Os11g0546000 (Os11g0546000 protein) in Oryza sativa [A0A0P0Y344]

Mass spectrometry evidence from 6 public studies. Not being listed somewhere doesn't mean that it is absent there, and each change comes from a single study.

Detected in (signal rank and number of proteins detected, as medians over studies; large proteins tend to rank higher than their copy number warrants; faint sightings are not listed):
seed — rank 590 of 6000 (1 study)
leaf — rank 900 of 7700 (4 studies, 550 to 6000)
seedling — rank 1000 of 4200 (1 study)
shoot — rank 1200 of 4300 (1 study)
shoot (Oryza sativa with Rhizoctonia solani) — rank 1200 of 4300 (1 study)

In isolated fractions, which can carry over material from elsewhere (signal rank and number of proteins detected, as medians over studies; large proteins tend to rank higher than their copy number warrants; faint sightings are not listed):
shoot, extracellular vesicles — rank 900 of 3900 (1 study)
shoot, extracellular vesicles (Oryza sativa with Rhizoctonia solani) — rank 860 of 3300 (1 study)

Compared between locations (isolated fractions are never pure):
Oryza sativa; seed vs leaf: 1.9x higher (n=3)